## Homo sapiens SLC7A7 – Y+L amino acid transporter 1

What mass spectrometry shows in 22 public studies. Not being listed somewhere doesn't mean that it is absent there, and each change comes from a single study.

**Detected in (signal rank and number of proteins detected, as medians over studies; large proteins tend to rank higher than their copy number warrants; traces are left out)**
- microglia: #1900 of 7200 (1 study)
- induced hepatocytes: #2100 of 5900 (1 study)
- jejunal enterocytes: #2700 of 6200 (1 study)
- Caco-2 cells: #2400 of 4500 (1 study)
- brain: #2300 of 3800 (1 study)
- jejunal mucosa: #3200 of 6400 (1 study)
- AGS cells: #3300 of 6400 (2 studies, 2500 to 4200)
- Caco-2 cells (Homo sapiens with Severe acute respiratory syndrome coronavirus 2): #2900 of 4500 (1 study)
- A549 cells (Homo sapiens with Influenza A virus): #4000 of 8600 (1 study)
- A549-ACE2 cells (Homo sapiens with Severe acute respiratory syndrome-related coronavirus): #3300 of 5700 (1 study)
- A549-ACE2 cells (Homo sapiens with Severe acute respiratory syndrome coronavirus 2): #3800 of 6000 (2 studies, 3700 to 3800)
- A549-ACE2 cells: #3900 of 6000 (2 studies, 3800 to 3900)
- iPSC-derived macrophages: #5100 of 9100 (1 study)
- placenta barrier model: #4900 of 7200 (1 study)

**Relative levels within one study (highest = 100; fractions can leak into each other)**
- CAL-51 cells 100, SUM149PT cells 79, HCC1143 cells 46, BT-20 cells 33, down to T47D cells 15
- Kupffer cells 100, hepatic stellate cells 17, liver sinusoidal endothelial cells 16
- EBV B lymphoblastoid cells cell surface 100, SEM cells cell surface 80
- SEM cells 100, COG-LL-355h cells 73, CCRF-SB cells 67, 380 cells 55, down to RPMI-8402 cells 15
- Caco-2 cells membranes 100

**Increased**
- human DLD-1 colorectal cancer cells; WEHI-092 (10 µM, 6 h) vs DMSO: 2.2-fold (n=5)
- human HCC827 lung adenocarcinoma cells; gefitinib-resistant HCC827/GR vs parental HCC827: 1.5-fold (n=3)
- induced hepatocytes differentiated from human iPSCs in culture vs human induced pluripotent stem cells; induced hepatocytes vs iPSCs, both control: quantified only in iHep control (n=5)
- human Ff-I01 iPSCs differentiated into hepatocyte-like cells in 2D culture; day 9 of differentiation vs day 0 iPSCs: 3.2-fold (n=3)
- human Ff-I01 iPSCs differentiated into hepatocyte-like cells in 2D culture; day 11 of differentiation vs day 0 iPSCs: 6.4-fold (n=3)
- human Ff-I01 iPSCs differentiated into hepatocyte-like cells in 2D culture; day 13 of differentiation vs day 0 iPSCs: 15-fold (n=3)
- human Ff-I01 iPSCs differentiated into hepatocyte-like cells in 2D culture; day 17 of differentiation vs day 0 iPSCs: 22-fold (n=2)
- human Ff-I01 iPSCs differentiated into hepatocyte-like cells in 2D culture; day 21 of differentiation vs day 0 iPSCs: 11-fold (n=3)
- human jejunal enteroids derived from adult stem cells; apical-out suspension culture vs Matrigel culture, both in differentiation medium for 6 days: 3.4-fold (n=4)
- monocyte-derived myeloid cells from healthy human blood donors; CAF-induced MDSC vs immature dendritic cells: quantified only in CAF-induced MDSC (n=3)

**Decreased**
- migrasomes purified from human 786-O renal carcinoma cells; ITM2B knockdown vs control: 1.5-fold (n=3)

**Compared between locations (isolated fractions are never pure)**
- Homo sapiens cell surface; RS4;11 B-ALL cells vs EBV B lymphoblastoid cells: quantified only in EBV B cells (n=3)